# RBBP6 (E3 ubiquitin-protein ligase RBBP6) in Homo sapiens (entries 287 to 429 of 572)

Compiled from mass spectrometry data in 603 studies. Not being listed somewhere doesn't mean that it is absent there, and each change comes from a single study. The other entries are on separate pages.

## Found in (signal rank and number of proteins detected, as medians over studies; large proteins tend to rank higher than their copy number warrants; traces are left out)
- OE33 cells [#2800 of 4600 (2 studies, 2400 to 3200)]
- NT2-D1 cells [#2900 of 4800 (1 study)]
- MFM223 and MDA-MB-231 cells [#3500 of 6900 (1 study)]
- trophoblast stem cells [#2800 of 4400 (1 study)]
- SiHa cells (Homo sapiens with Human papillomavirus type 16) [#2600 of 3900 (1 study)]
- H460 cells [#2900 of 4800 (2 studies, 2000 to 3800)]
- HUVEC-CS cells [#3200 of 5900 (1 study)]
- colon cancer cells [#3300 of 6100 (1 study)]
- neuroblastoma cells [#2600 of 3800 (1 study)]
- iPSC-derived neurons [#3700 of 7500 (4 studies, 2500 to 5200)]
- double-positive cells [#3200 of 5800 (1 study)]
- T47D cells [#3200 of 5600 (3 studies, 2900 to 3300)]
- MCF10A cells [#3600 of 7200 (5 studies, 3000 to 4000)]
- Ewing sarcoma xenograft tumors (Homo sapiens with Mus musculus) [#3200 of 5600 (1 study)]
- NCI-H660 cells [#4200 of 9500 (1 study)]
- peripheral blood leukemia cells [#3200 of 5600 (2 studies, 3000 to 3500)]
- iPSC-derived midbrain progenitor cells [#3500 of 6700 (1 study)]
- exocrine pancreas [#3600 of 6700 (1 study)]
- brain microvascular endothelial cells [#3500 of 6500 (2 studies, 2600 to 4400)]
- breast tumor [#3000 of 4600 (1 study)]
- soleus muscle [#3300 of 5800 (1 study)]
- DLD-1 cells [#3600 of 6600 (5 studies, 1500 to 4200)]
- SK-N-SH cells (Homo sapiens with Severe acute respiratory syndrome coronavirus 2) [#3000 of 4600 (1 study)]
- MDA-MB-231-LM2 cells [#3300 of 5600 (1 study)]
- DKFZ-BT40 cells [#3300 of 5600 (1 study)]
- QBI-293 cells [#3700 of 7000 (1 study)]
- OVCAR-3 cells [#4100 of 8700 (2 studies, 3100 to 5100)]
- pleura [#3300 of 5500 (1 study)]
- LNCaP cells [#3600 of 6600 (3 studies, 2700 to 4400)]
- OKF6/TERT1 cells [#2800 of 4100 (1 study)]
- lentoid bodies [#4100 of 8700 (1 study)]
- A549 cells (Homo sapiens with Influenza B virus) [#3200 of 5300 (1 study)]
- T24 cells [#3900 of 7700 (2 studies, 3100 to 4700)]
- naive T cells [#3300 of 5400 (1 study)]
- prostate cancer cells [#4100 of 8400 (2 studies, 4000 to 4200)]
- cerebral organoids [#3700 of 6800 (3 studies, 2700 to 4000)]
- astrocytes [#3400 of 5600 (1 study)]
- germinal vesicle oocytes [#3500 of 6000 (1 study)]
- bladder cancer cell lines [#3200 of 4900 (1 study)]
- IGROV1 cells [#3300 of 5200 (1 study)]
- CD4+CCR6+ T cells [#3200 of 5000 (1 study)]
- HFF-1 cells (Homo sapiens with Human betaherpesvirus 5) [#3300 of 5100 (1 study)]
- THP-1 macrophages [#3200 of 4900 (5 studies, 550 to 3300)]
- pluripotent stem cells [#3500 of 5600 (1 study)]
- RD cells [#4100 of 7700 (2 studies, 3500 to 4600)]
- medulloblastoma tumor [#4200 of 8300 (1 study)]
- A375R cells [#3500 of 5600 (1 study)]
- OECM-1 cells [#3800 of 6700 (1 study)]
- HMy2.C1R cells [#4100 of 7700 (1 study)]
- dermal microvascular endothelial cells [#3900 of 6700 (2 studies, 3600 to 4200)]
- MelJuSo cells [#3900 of 6700 (1 study)]
- hESC-derived organoids [#4000 of 7200 (1 study)]
- BT-474 cells [#3600 of 5800 (4 studies, 3000 to 4600)]
- DKFZ-BT66 cells [#3600 of 5700 (1 study)]
- MV4-11 cells [#4000 of 7000 (4 studies, 1800 to 4400)]
- iPSC-derived astrocytes [#4000 of 6900 (3 studies, 2400 to 4700)]
- metastatic pancreatic ductal adenocarcinoma tumor [#4000 of 7000 (1 study)]
- HFFF-TERT fibroblasts (Homo sapiens with human cytomegalovirus) [#3700 of 5800 (1 study)]
- choroid plexus organoids [#3800 of 6300 (1 study)]
- medulloblastoma [#4200 of 7700 (2 studies, 4200 to 4300)]
- cortical organoids [#3400 of 4800 (1 study)]
- iPSC-derived endothelial cells [#4000 of 6700 (1 study)]
- ovarian tumor [#4200 of 7300 (3 studies, 3400 to 4400)]
- HUVEC [#4500 of 8500 (3 studies, 3200 to 4600)]
- BE(2)-C cells [#4200 of 7400 (1 study)]
- LS174T cells [#3800 of 6000 (1 study)]
- peripheral blood AML blasts [#3600 of 5500 (1 study)]
- HEK293 Flp-In cells [#4600 of 8400 (1 study)]
- mobilized peripheral blood CD34+ cells [#4500 of 8300 (1 study)]
- SW1463 cells [#4600 of 8600 (1 study)]
- midbrain organoids [#4000 of 6300 (1 study)]
- pancreatic islets [#4200 of 6900 (1 study)]
- brain endothelial cells [#4600 of 8500 (1 study)]
- liver sinusoidal endothelial cells [#4200 of 6800 (1 study)]
- GAMG cells [#4200 of 7000 (2 studies, 4000 to 4400)]
- H441 cells [#4500 of 7700 (2 studies, 4000 to 4900)]
- bone marrow mesenchymal stromal cells [#3900 of 5800 (1 study)]
- aortic endothelial cells [#4800 of 8600 (1 study)]
- bronchial epithelial cells [#3800 of 5500 (1 study)]
- umbilical vein endothelial cells [#4200 of 6500 (1 study)]
- lung endothelial cells [#4800 of 8500 (1 study)]
- EGI-1 cells [#4000 of 5800 (1 study)]
- kidney endothelial cells [#4800 of 8500 (1 study)]
- leukemic stem/progenitor cells [#4700 of 7800 (1 study)]
- endothelial colony forming cells [#4800 of 8300 (1 study)]
- SK-MEL-2 cells [#4300 of 6600 (1 study)]
- differentiated neural progenitor cells [#4100 of 5900 (1 study)]
- BJ-5ta cells [#4300 of 6400 (1 study)]
- 2-cell embryo [#4200 of 6100 (1 study)]
- LPS141 cells [#4400 of 6600 (1 study)]
- IMR-90 cells [#4700 of 7500 (1 study)]
- liver endothelial cells [#5000 of 8400 (1 study)]
- colorectal tumor [#5500 of 10000 (1 study)]
- blood outgrowth endothelial cells [#5100 of 8300 (1 study)]
- cardiac endothelial cells [#5100 of 8400 (1 study)]
- prostate cancer organoids [#4800 of 7100 (1 study)]
- iPSC-derived dopaminergic neurons [#5400 of 8800 (1 study)]
- colon organoids [#5000 of 7500 (1 study)]

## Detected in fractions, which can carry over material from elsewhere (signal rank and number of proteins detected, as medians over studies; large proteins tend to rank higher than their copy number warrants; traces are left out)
- Huh7 cells, nucleus [#120 of 4200 (1 study)]
- RPE1 cells, chromatin [#350 of 4600 (1 study)]
- REH cells, nucleus [#320 of 1400 (1 study)]
- Jurkat cells, nucleus [#390 of 1900 (1 study)]
- HF-TERT fibroblasts, cell surface (Homo sapiens with human cytomegalovirus) [#370 of 1700 (1 study)]
- HAP1 cells, nucleus [#450 of 2400 (1 study)]
- fibroblasts, nucleus (Homo sapiens with Murine respirovirus) [#790 of 6600 (1 study)]
- HEK293 cells, chromatin [#690 of 4500 (1 study)]
- fibroblasts, nucleus [#870 of 6600 (1 study)]
- K562 cells, NP-40-soluble fraction [#980 of 5400 (1 study)]
- HEK293 cells, Sarkosyl-soluble fraction [#930 of 3300 (1 study)]
- HEK293T cells, microsomes [#1300 of 5600 (1 study)]
- HEK293 cells, nucleoplasm [#1100 of 4000 (1 study)]
- HEK293F cells, nucleus [#1300 of 5100 (1 study)]

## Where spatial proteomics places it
- nucleus [U2OS cells, NCI-H1568 cells, NCI-H1975 cells, NCI-H2009 cells, NCI-H727 cells, Flp-In 293 cells, THP-1 cells, CFBE41o- cells]
- nucleosol [HCC827 cells, MCF7 cells, NCI-H322 cells]

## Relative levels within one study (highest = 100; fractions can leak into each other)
- HCC2157 cells 100, HCC1599 cells 64, MDA-MB-453 cells 63, SUM185PE cells 59, down to MDA-MB-231 cells 38
- embryoid bodies 100, induced pluripotent stem cells 86, foreskin fibroblasts 48
- UT-7 cells 100, MM6 cells 80, U-937 cells 73, RS4;11 cells 70, down to ME-1 cells 36
- Jurkat cells 100, HEK293T cells 93, CAL-33 cells 88, SK-N-AS cells 48
- PANC-1 cells 100, MIA PaCa-2 cells 66, Panc 10.05 cells 46, AsPC-1 cells 45, down to HPAC cells 37
- fractions of neural stem cells: nucleus 100, whole 35, cytosol 27
- fractions of HEK293T cells: whole 100, microsomes 78, REEP5-positive ER membrane vesicles 56

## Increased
- NS1 G184R vs NS1 G184 virus (F103/M106 background) — human A549 cells — 1.8-fold (n=6)
- influenza A virus infection (18 h) vs mock — human A549 cells — 1.9-fold (n=3)
- 3D culture vs 2D adherent culture, control shGFP cells — human A673 Ewing sarcoma cells — 1.4-fold (n=3)
- HIV-1 and SARS-CoV-2 co-infection vs mock — primary human brain astrocytes cultured from healthy cortical tissue — 1.3-fold (n=3)
- DZNep vs vehicle, SARS-CoV-2 infected — primary normal human bronchial epithelial cells (NHBE) grown in culture — 1.5-fold (n=6)
- covalent PIN1 inhibitor CL41 vs DMSO — cultured human cells — 1.4-fold (n=2)
- dTAG ligand treatment vs untreated — human HCT116 cells with dTAG-tagged Symplekin — 1.7-fold (n=4)
- heat shock vs control — crude chromatin fraction of human HEK293 cells — 1.7-fold (n=3)
- heat shock followed by recovery vs control — crude chromatin fraction of human HEK293 cells — 1.7-fold (n=3)
- DFX (iron chelator) treatment vs untreated — human HepG2 cells — 1.4-fold (n=3)
- HCMV infection (72 h) vs mock, in wild-type cells — human HFF-1 foreskin fibroblasts — 2-fold (n=4)
- HCMV infection (48 h) vs mock, in ZAP knockout cells — human HFF-1 foreskin fibroblasts — 2-fold (n=4)
- HCMV infection (72 h) vs mock, in ZAP knockout cells — human HFF-1 foreskin fibroblasts — 1.8-fold (n=4)
- 50 µM mitragynine (24 h) vs DMSO vehicle — human HT-29 colorectal adenocarcinoma cells — 2.2-fold (n=5)
- day 7 vs day 0 of differentiation — human imBMEP-A immortalized bone marrow erythroid progenitor cells — 1.5-fold (n=8)
- Ngn2-induced neurons (18 days) vs hiPSCs — human hiPSC-derived Ngn2-induced neurons vs human hiPSCs — 2.2-fold (n=2)
- iPSC 201B7 vs parental dermal fibroblasts — human induced pluripotent stem cells 201B7 vs human dermal fibroblasts HDF1388 in culture — 3.4-fold (n=3)
- day 7 of differentiation vs day 0 iPSCs — human Ff-I01 iPSCs differentiated into hepatocyte-like cells in 2D culture — 1.8-fold (n=3)
- day 9 of differentiation vs day 0 iPSCs — human Ff-I01 iPSCs differentiated into hepatocyte-like cells in 2D culture — 1.4-fold (n=3)
- day 11 of differentiation vs day 0 iPSCs — human Ff-I01 iPSCs differentiated into hepatocyte-like cells in 2D culture — 1.3-fold (n=3)
- day 13 of differentiation vs day 0 iPSCs — human Ff-I01 iPSCs differentiated into hepatocyte-like cells in 2D culture — 1.3-fold (n=3)
- 10-fold excess cysteine vs complete medium (24 h) — human K562 cells — 1.6-fold (n=4)